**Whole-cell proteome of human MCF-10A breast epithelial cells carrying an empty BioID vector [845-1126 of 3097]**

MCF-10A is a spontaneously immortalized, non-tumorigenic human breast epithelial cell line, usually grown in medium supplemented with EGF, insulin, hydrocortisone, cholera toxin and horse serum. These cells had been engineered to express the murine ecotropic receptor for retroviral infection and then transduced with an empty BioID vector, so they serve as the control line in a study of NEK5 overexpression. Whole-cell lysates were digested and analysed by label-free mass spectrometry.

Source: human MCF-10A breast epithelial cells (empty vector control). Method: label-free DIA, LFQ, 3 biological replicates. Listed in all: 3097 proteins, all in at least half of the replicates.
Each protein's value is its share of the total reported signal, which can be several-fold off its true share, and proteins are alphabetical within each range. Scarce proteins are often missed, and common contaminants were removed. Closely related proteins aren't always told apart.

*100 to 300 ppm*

| Gene | Accession | Protein |
| --- | --- | --- |
| ABCF1 | Q8NE71 | ATP-binding cassette sub-family F member 1 |
| ACAA1 | P09110 | 3-ketoacyl-CoA thiolase, peroxisomal |
| ACAD9 | Q9H845 | Complex I assembly factor ACAD9, mitochondrial |
| ACBD3 | Q9H3P7 | Golgi resident protein GCP60 |
| ACOT7 | O00154 | Cytosolic acyl coenzyme A thioester hydrolase |
| ACP1 | P24666 | Low molecular weight phosphotyrosine protein phosphatase |
| ACSL4 | O60488 | Long-chain-fatty-acid--CoA ligase 4 |
| ACTL6A | O96019 | Actin-like protein 6A |
| ADIRF | Q15847 | Adipogenesis regulatory factor |
| AFG3L2 | Q9Y4W6 | Mitochondrial inner membrane m-AAA protease component AFG3L2 |
| AGPS | O00116 | Alkyldihydroxyacetonephosphate synthase, peroxisomal |
| AIMP2 | Q13155 | Aminoacyl tRNA synthase complex-interacting multifunctional protein 2 |
| AK4 | P27144 | Adenylate kinase 4, mitochondrial |
| AKR1C2 | P52895 | Aldo-keto reductase family 1 member C2 |
| ALDH3A2 | P51648 | Aldehyde dehydrogenase family 3 member A2 |
| ANKRD2 | Q9GZV1 | Ankyrin repeat domain-containing protein 2 |
| ANP32E | Q9BTT0 | Acidic leucine-rich nuclear phosphoprotein 32 family member E |
| ANXA11 | P50995 | Annexin A11 |
| ANXA7 | P20073 | Annexin A7 |
| AP1B1 | Q10567 | AP-1 complex subunit beta-1 |
| AP3D1 | O14617 | AP-3 complex subunit delta-1 |
| API5 | Q9BZZ5 | Apoptosis inhibitor 5 |
| ARF4 | P18085 | ADP-ribosylation factor 4 |
| ARHGAP1 | Q07960 | Rho GTPase-activating protein 1 |
| ARPC3 | O15145 | Actin-related protein 2/3 complex subunit 3 |
| ASNS | P08243 | Asparagine synthetase [glutamine-hydrolyzing] |
| ATAD3A | Q9NVI7 | ATPase family AAA domain-containing protein 3A |
| ATOX1 | O00244 | Copper transport protein ATOX1 |
| ATP1B1 | P05026 | Sodium/potassium-transporting ATPase subunit beta-1 |
| ATP5ME | P56385 | ATP synthase F(0) complex subunit e, mitochondrial |
| ATP5MG | O75964 | ATP synthase F(0) complex subunit g, mitochondrial |
| ATXN10 | Q9UBB4 | Ataxin-10 |
| ATXN2L | Q8WWM7 | Ataxin-2-like protein |
| BAG2 | O95816 | BAG family molecular chaperone regulator 2 |
| BAX | Q07812 | Apoptosis regulator BAX |
| BLVRA | P53004 | Biliverdin reductase A |
| BLVRB | P30043 | Flavin reductase (NADPH) |
| BOLA2 | Q9H3K6 | BolA-like protein 2 |
| BPNT1 | O95861 | 3'(2'),5'-bisphosphate nucleotidase 1 |
| BTF3L4 | Q96K17 | Transcription factor BTF3 homolog 4 |
| BUB3 | O43684 | Mitotic checkpoint protein BUB3 |
| BZW1 | Q7L1Q6 | eIF5-mimic protein 2 |
| BZW2 | Q9Y6E2 | eIF5-mimic protein 1 |
| CAPRIN1 | Q14444 | Caprin-1 |
| CARS2 | Q9HA77 | Probable cysteine--tRNA ligase, mitochondrial |
| CBX1 | P83916 | Chromobox protein homolog 1 |
| CBX5 | P45973 | Chromobox protein homolog 5 |
| CCAR1 | Q8IX12 | Cell division cycle and apoptosis regulator protein 1 |
| CD99 | P14209 | CD99 antigen |
| CDC5L | Q99459 | Cell division cycle 5-like protein |
| CHMP4B | Q9H444 | Charged multivesicular body protein 4b |
| CLINT1 | Q14677 | Clathrin interactor 1 |
| CLPP | Q16740 | ATP-dependent Clp protease proteolytic subunit, mitochondrial |
| CLTB | P09497 | Clathrin light chain B |
| CNBP | P62633 | CCHC-type zinc finger nucleic acid binding protein |
| CNN2 | Q99439 | Calponin-2 |
| COPE | O14579 | Coatomer subunit epsilon |
| COPS2 | P61201 | COP9 signalosome complex subunit 2 |
| COPS3 | Q9UNS2 | COP9 signalosome complex subunit 3 |
| COPS4 | Q9BT78 | COP9 signalosome complex subunit 4 |
| COPZ1 | P61923 | Coatomer subunit zeta-1 |
| CORO1C | Q9ULV4 | Coronin-1C |
| COX6C | P09669 | Cytochrome c oxidase subunit 6C |
| CPNE1 | Q99829 | Copine-1 |
| CRTAP | O75718 | Cartilage-associated protein |
| CSDE1 | O75534 | Cold shock domain-containing protein E1 |
| CSNK2A1/CSNK2A3 | P68400 | Casein kinase II subunit alpha |
| CSNK2B | P67870 | Casein kinase II subunit beta |
| CYCS | P99999 | Cytochrome c |
| CYRIB | Q9NUQ9 | CYFIP-related Rac1 interactor B |
| DARS2 | Q6PI48 | Aspartate--tRNA ligase, mitochondrial |
| DBNL | Q9UJU6 | Drebrin-like protein |
| DCPS | Q96C86 | m7GpppX diphosphatase |
| DDX18 | Q9NVP1 | ATP-dependent RNA helicase DDX18 |
| DDX27 | Q96GQ7 | Probable ATP-dependent RNA helicase DDX27 |
| DDX46 | Q7L014 | Probable ATP-dependent RNA helicase DDX46 |
| DNAJA2 | O60884 | DnaJ homolog subfamily A member 2 |
| DNAJB1 | P25685 | DnaJ homolog subfamily B member 1 |
| DNAJB11 | Q9UBS4 | DnaJ homolog subfamily B member 11 |
| DNM2 | P50570 | Dynamin-2 |
| DNPH1 | O43598 | 5-hydroxymethyl-dUMP N-hydrolase |
| DOCK7 | Q96N67 | Dedicator of cytokinesis protein 7 |
| DYNC1I2 | Q13409 | Cytoplasmic dynein 1 intermediate chain 2 |
| EBP | Q15125 | 3-beta-hydroxysteroid-Delta(8),Delta(7)-isomerase |
| ECPAS | Q5VYK3 | Proteasome adapter and scaffold protein ECM29 |
| EEA1 | Q15075 | Early endosome antigen 1 |
| EEF1E1 | O43324 | Eukaryotic translation elongation factor 1 epsilon-1 |
| EHD4 | Q9H223 | EH domain-containing protein 4 |
| EIF3D | O15371 | Eukaryotic translation initiation factor 3 subunit D |
| EIF3K | Q9UBQ5 | Eukaryotic translation initiation factor 3 subunit K |
| EIF4G2 | P78344 | Eukaryotic translation initiation factor 4 gamma 2 |
| EIF5 | P55010 | Eukaryotic translation initiation factor 5 |
| EMD | P50402 | Emerin |
| ENAH | Q8N8S7 | Protein enabled homolog |
| ENSA | O43768 | Alpha-endosulfine |
| EPS8L2 | Q9H6S3 | Epidermal growth factor receptor kinase substrate 8-like protein 2 |
| ERMP1 | Q7Z2K6 | Endoplasmic reticulum metallopeptidase 1 |
| ERO1A | Q96HE7 | ERO1-like protein alpha |
| EWSR1 | Q01844 | RNA-binding protein EWS |
| FAF2 | Q96CS3 | FAS-associated factor 2 |
| FAM120A | Q9NZB2 | Constitutive coactivator of PPAR-gamma-like protein 1 |
| FARSA | Q9Y285 | Phenylalanine--tRNA ligase alpha subunit |
| FAU | P62861 | Ubiquitin-like FUBI-ribosomal protein eS30 fusion protein |
| FDFT1 | P37268 | Squalene synthase |
| FLOT2 | Q14254 | Flotillin-2 |
| FTSJ3 | Q8IY81 | pre-rRNA 2'-O-ribose RNA methyltransferase FTSJ3 |
| FUBP3 | Q96I24 | Far upstream element-binding protein 3 |
| G3BP2 | Q9UN86 | Ras GTPase-activating protein-binding protein 2 |
| GATD3 | P0DPI2 | Glutamine amidotransferase-like class 1 domain-containing protein 3, mitochondrial |
| GEMIN5 | Q8TEQ6 | Gem-associated protein 5 |
| GFM1 | Q96RP9 | Elongation factor G, mitochondrial |
| GFPT1 | Q06210 | Glutamine--fructose-6-phosphate aminotransferase [isomerizing] 1 |
| GFUS | Q13630 | GDP-L-fucose synthase |
| GLOD4 | Q9HC38 | Glyoxalase domain-containing protein 4 |
| GNL3 | Q9BVP2 | Guanine nucleotide-binding protein-like 3 |
| GPD2 | P43304 | Glycerol-3-phosphate dehydrogenase, mitochondrial |
| GSTK1 | Q9Y2Q3 | Glutathione S-transferase kappa 1 |
| HADH | Q16836 | Hydroxyacyl-coenzyme A dehydrogenase, mitochondrial |
| HDAC2 | Q92769 | Histone deacetylase 2 |
| HDHD5 | Q9BXW7 | Haloacid dehalogenase-like hydrolase domain-containing 5 |
| HLA-A | P04439 | HLA class I histocompatibility antigen, A alpha chain |
| HMGA1 | P17096 | High mobility group protein HMG-I/HMG-Y |
| HMGCS1 | Q01581 | Hydroxymethylglutaryl-CoA synthase, cytoplasmic |
| HMOX2 | P30519 | Heme oxygenase 2 |
| HP1BP3 | Q5SSJ5 | Heterochromatin protein 1-binding protein 3 |
| HPCAL1 | P37235 | Hippocalcin-like protein 1 |
| IDH3B | O43837 | Isocitrate dehydrogenase [NAD] subunit beta, mitochondrial |
| IDI1 | Q13907 | Isopentenyl-diphosphate Delta-isomerase 1 |
| IL18 | Q14116 | Interleukin-18 |
| KLC1 | Q07866 | Kinesin light chain 1 |
| KPNA2 | P52292 | Importin subunit alpha-1 |
| KPNA3 | O00505 | Importin subunit alpha-4 |
| LAD1 | O00515 | Ladinin-1 |
| LRBA | P50851 | Lipopolysaccharide-responsive and beige-like anchor protein |
| MACF1 | Q9UPN3 | Microtubule-actin cross-linking factor 1, isoforms 1/2/3/4/5 |
| MAP2K1 | Q02750 | Dual specificity mitogen-activated protein kinase kinase 1 |
| MAP2K2 | P36507 | Dual specificity mitogen-activated protein kinase kinase 2 |
| MAPK1 | P28482 | Mitogen-activated protein kinase 1 |
| MCM3 | P25205 | DNA replication licensing factor MCM3 |
| MCM4 | P33991 | DNA replication licensing factor MCM4 |
| MCM7 | P33993 | DNA replication licensing factor MCM7 |
| METAP2 | P50579 | Methionine aminopeptidase 2 |
| MPST | P25325 | 3-mercaptopyruvate sulfurtransferase |
| MTCH2 | Q9Y6C9 | Mitochondrial carrier homolog 2 |
| MTHFD2 | P13995 | Bifunctional methylenetetrahydrofolate dehydrogenase/cyclohydrolase, mitochondrial |
| MTPN | P58546 | Myotrophin |
| MTREX | P42285 | Exosome RNA helicase MTR4 |
| NAA10 | P41227 | N-alpha-acetyltransferase 10 |
| NAPA | P54920 | Alpha-soluble NSF attachment protein |
| NAT10 | Q9H0A0 | RNA cytidine acetyltransferase |
| NDUFA4 | O00483 | Cytochrome c oxidase subunit NDUFA4 |
| NDUFA8 | P51970 | NADH dehydrogenase [ubiquinone] 1 alpha subcomplex subunit 8 |
| NDUFAB1 | O14561 | Acyl carrier protein, mitochondrial |
| NDUFS3 | O75489 | NADH dehydrogenase [ubiquinone] iron-sulfur protein 3, mitochondrial |
| NDUFV1 | P49821 | NADH dehydrogenase [ubiquinone] flavoprotein 1, mitochondrial |
| NDUFV2 | P19404 | NADH dehydrogenase [ubiquinone] flavoprotein 2, mitochondrial |
| NOLC1 | Q14978 | Nucleolar and coiled-body phosphoprotein 1 |
| NPM3 | O75607 | Nucleoplasmin-3 |
| NQO1 | P15559 | NAD(P)H dehydrogenase [quinone] 1 |
| NSFL1C | Q9UNZ2 | NSFL1 cofactor p47 |
| NTPCR | Q9BSD7 | Cancer-related nucleoside-triphosphatase |
| NUCKS1 | Q9H1E3 | Nuclear ubiquitous casein and cyclin-dependent kinase substrate 1 |
| NUP62 | P37198 | Nuclear pore glycoprotein p62 |
| NUP93 | Q8N1F7 | Nuclear pore complex protein Nup93 |
| OPA1 | O60313 | Dynamin-like GTPase OPA1, mitochondrial |
| PABPC4 | Q13310 | Polyadenylate-binding protein 4 |
| PAFAH1B2 | P68402 | Platelet-activating factor acetylhydrolase IB subunit alpha2 |
| PAFAH1B3 | Q15102 | Platelet-activating factor acetylhydrolase IB subunit alpha1 |
| PCK2 | Q16822 | Phosphoenolpyruvate carboxykinase [GTP], mitochondrial |
| PDAP1 | Q13442 | 28 kDa heat- and acid-stable phosphoprotein |
| PDLIM4 | P50479 | PDZ and LIM domain protein 4 |
| PDXK | O00764 | Pyridoxal kinase |
| PFDN2 | Q9UHV9 | Prefoldin subunit 2 |
| PFDN5 | Q99471 | Prefoldin subunit 5 |
| PFDN6 | O15212 | Prefoldin subunit 6 |
| PFKL | P17858 | ATP-dependent 6-phosphofructokinase, liver type |
| PFKM | P08237 | ATP-dependent 6-phosphofructokinase, muscle type |
| PGM2 | Q96G03 | Phosphopentomutase |
| PMPCA | Q10713 | Mitochondrial-processing peptidase subunit alpha |
| PMPCB | O75439 | Mitochondrial-processing peptidase subunit beta |
| PNN | Q9H307 | Pinin |
| PNPO | Q9NVS9 | Pyridoxine-5'-phosphate oxidase |
| PNPT1 | Q8TCS8 | Polyribonucleotide nucleotidyltransferase 1, mitochondrial |
| PON2 | Q15165 | Serum paraoxonase/arylesterase 2 |
| PPP5C | P53041 | Serine/threonine-protein phosphatase 5 |
| PREP | P48147 | Prolyl endopeptidase |
| PRKAR2A | P13861 | cAMP-dependent protein kinase type II-alpha regulatory subunit |
| PRPF40A | O75400 | Pre-mRNA-processing factor 40 homolog A |
| PRPS1 | P60891 | Ribose-phosphate pyrophosphokinase 1 |
| PRRC2C | Q9Y520 | Protein PRRC2C |
| PSIP1 | O75475 | PC4 and SFRS1-interacting protein |
| PSMA2 | P25787 | Proteasome subunit alpha type-2 |
| PSMB4 | P28070 | Proteasome subunit beta type-4 |
| PSMB5 | P28074 | Proteasome subunit beta type-5 |
| PSMB6 | P28072 | Proteasome subunit beta type-6 |
| PSMD12 | O00232 | 26S proteasome non-ATPase regulatory subunit 12 |
| PSMD14 | O00487 | 26S proteasome non-ATPase regulatory subunit 14 |
| PSMD5 | Q16401 | 26S proteasome non-ATPase regulatory subunit 5 |
| PSMD7 | P51665 | 26S proteasome non-ATPase regulatory subunit 7 |
| PSME3 | P61289 | Proteasome activator complex subunit 3 |
| PSPC1 | Q8WXF1 | Paraspeckle component 1 |
| PSPH | P78330 | Phosphoserine phosphatase |
| PTGES | O14684 | Prostaglandin E synthase |
| PXN | P49023 | Paxillin |
| PYGL | P06737 | Glycogen phosphorylase, liver form |
| RAB10 | P61026 | Ras-related protein Rab-10 |
| RAB14 | P61106 | Ras-related protein Rab-14 |
| RAB2A | P61019 | Ras-related protein Rab-2A |
| RAB5C | P51148 | Ras-related protein Rab-5C |
| RAD50 | Q92878 | DNA repair protein RAD50 |
| RAP1B/RAP1BL | P61224 | Ras-related protein Rap-1b |
| RCN2 | Q14257 | Reticulocalbin-2 |
| RPL28 | P46779 | Large ribosomal subunit protein eL28 |
| RPL34 | P49207 | Large ribosomal subunit protein eL34 |
| RPS23 | P62266 | Small ribosomal subunit protein uS12 |
| RPS24 | P62847 | Small ribosomal subunit protein eS24 |
| RRP12 | Q5JTH9 | RRP12-like protein |
| RRP1B | Q14684 | Ribosomal RNA processing protein 1 homolog B |
| RTRAF | Q9Y224 | RNA transcription, translation and transport factor protein |
| SAE1 | Q9UBE0 | SUMO-activating enzyme subunit 1 |
| SARS1 | P49591 | Serine--tRNA ligase, cytoplasmic |
| SARS2 | Q9NP81 | Serine--tRNA ligase, mitochondrial |
| SBDS | Q9Y3A5 | Ribosome maturation protein SBDS |
| SCAMP3 | O14828 | Secretory carrier-associated membrane protein 3 |
| SEC61B | P60468 | Protein transport protein Sec61 subunit beta |
| SERPINB6 | P35237 | Serpin B6 |
| SF1 | Q15637 | Splicing factor 1 |
| SF3A3 | Q12874 | Splicing factor 3A subunit 3 |
| SFRP1 | Q8N474 | Secreted frizzled-related protein 1 |
| SGTA | O43765 | Small glutamine-rich tetratricopeptide repeat-containing protein alpha |
| SH3BGRL3 | Q9H299 | SH3 domain-binding glutamic acid-rich-like protein 3 |
| SLC25A1 | P53007 | Tricarboxylate transport protein, mitochondrial |
| SLC25A24 | Q6NUK1 | Mitochondrial adenyl nucleotide antiporter SLC25A24 |
| SLK | Q9H2G2 | STE20-like serine/threonine-protein kinase |
| SMARCC2 | Q8TAQ2 | SWI/SNF complex subunit SMARCC2 |
| SMC1A | Q14683 | Structural maintenance of chromosomes protein 1A |
| SMC3 | Q9UQE7 | Structural maintenance of chromosomes protein 3 |
| SMS | P52788 | Spermine synthase |
| SNCG | O76070 | Gamma-synuclein |
| SNRPA1 | P09661 | U2 small nuclear ribonucleoprotein A' |
| SNRPD1 | P62314 | Small nuclear ribonucleoprotein Sm D1 |
| SNX2 | O60749 | Sorting nexin-2 |
| SON | P18583 | Protein SON |
| SORD | Q00796 | Sorbitol dehydrogenase |
| SQSTM1 | Q13501 | Sequestosome-1 |
| SRP54 | P61011 | Signal recognition particle subunit SRP54 |
| SRP68 | Q9UHB9 | Signal recognition particle subunit SRP68 |
| SRP9 | P49458 | Signal recognition particle 9 kDa protein |
| SRSF3 | P84103 | Serine/arginine-rich splicing factor 3 |
| STAT1 | P42224 | Signal transducer and activator of transcription 1-alpha/beta |
| STAT3 | P40763 | Signal transducer and activator of transcription 3 |
| STAU1 | O95793 | Double-stranded RNA-binding protein Staufen homolog 1 |
| STT3A | P46977 | Dolichyl-diphosphooligosaccharide--protein glycosyltransferase subunit STT3A |
| TAF15 | Q92804 | TATA-binding protein-associated factor 2N |
| TFG | Q92734 | Protein TFG |
| TIMM44 | O43615 | Mitochondrial import inner membrane translocase subunit TIM44 |
| TMX1 | Q9H3N1 | Thioredoxin-related transmembrane protein 1 |
| TOP2A | P11388 | DNA topoisomerase 2-alpha |
| TOR1AIP1 | Q5JTV8 | Torsin-1A-interacting protein 1 |
| TP53I3 | Q53FA7 | Quinone oxidoreductase PIG3 |
| TPD52 | P55327 | Tumor protein D52 |
| TRA2B | P62995 | Transformer-2 protein homolog beta |
| TRIP6 | Q15654 | Thyroid receptor-interacting protein 6 |
| TRMT10C | Q7L0Y3 | tRNA methyltransferase 10 homolog C |
| TSN | Q15631 | Translin |
| TTN | Q8WZ42 | Titin |
| TXNL1 | O43396 | Thioredoxin-like protein 1 |
| TXNRD1 | Q16881 | Thioredoxin reductase 1, cytoplasmic |
| U2AF1 | Q01081 | Splicing factor U2AF 35 kDa subunit |
| UAP1 | Q16222 | UDP-N-acetylhexosamine pyrophosphorylase |
| UBA6 | A0AVT1 | Ubiquitin-like modifier-activating enzyme 6 |
| UBE2D3/UBE2D2 | P61077 | Ubiquitin-conjugating enzyme E2 D3 |
| UBE2I | P63279 | SUMO-conjugating enzyme UBC9 |
| UCHL5 | Q9Y5K5 | Ubiquitin carboxyl-terminal hydrolase isozyme L5 |
| UGDH | O60701 | UDP-glucose 6-dehydrogenase |
| UGGT1 | Q9NYU2 | UDP-glucose:glycoprotein glucosyltransferase 1 |
| UQCRB | P14927 | Cytochrome b-c1 complex subunit 7 |
| UQCRH | P07919 | Cytochrome b-c1 complex subunit 6, mitochondrial |
| UQCRQ | O14949 | Cytochrome b-c1 complex subunit 8 |
| VAT1 | Q99536 | Synaptic vesicle membrane protein VAT-1 homolog |
| XPOT | O43592 | Exportin-T |
| XRN2 | Q9H0D6 | 5'-3' exoribonuclease 2 |